Surface glycoproteins of carfilzomib-resistant versus parental human L363 myeloma cells

L363 myeloma cells adapted to grow in 90 nM carfilzomib, an irreversible proteasome inhibitor, were compared with the parental line. Surface glycoproteins were labelled on live cells by periodate oxidation and biotin hydrazide, then captured on neutravidin beads.

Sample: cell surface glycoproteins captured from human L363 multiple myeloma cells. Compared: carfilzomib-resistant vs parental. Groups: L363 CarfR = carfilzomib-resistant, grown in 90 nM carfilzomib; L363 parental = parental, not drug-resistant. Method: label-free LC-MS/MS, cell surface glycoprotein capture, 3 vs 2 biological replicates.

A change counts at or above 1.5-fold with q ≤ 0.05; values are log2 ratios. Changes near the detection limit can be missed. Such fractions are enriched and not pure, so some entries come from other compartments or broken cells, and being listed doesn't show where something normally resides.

Of 2435 proteins tested, 4 were higher and 2 lower in “L363 CarfR” than in “L363 parental”.

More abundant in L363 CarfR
gene,accession,name,log2_ratio,consistent_replicates,q
ABCB1,P08183,ATP-dependent translocase ABCB1,+14.5,3/3,2e-05
FOLH1/FOLH1B,Q04609,Glutamate carboxypeptidase 2,+3.2,2/2,0.04
ANXA2/ANXA2P2,P07355,Annexin A2,+2.6,3/3,0.05
TPBG,Q13641,Trophoblast glycoprotein,+2.4,3/3,0.04

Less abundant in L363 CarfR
gene,accession,protein,log2_ratio,consistent_replicates,q
CNTN1,Q12860,Contactin-1,-4.5,3/3,0.0006
NCAM2,O15394,Neural cell adhesion molecule 2,-3.6,3/3,0.003

The drug efflux pump ABCB1 (P-glycoprotein), which exports carfilzomib, shows the largest gain. It was essentially not detected in parental cells, so its fold change is inflated and should be read as on versus off rather than as an exact ratio. The neural adhesion molecules CNTN1 and NCAM2 drop sharply.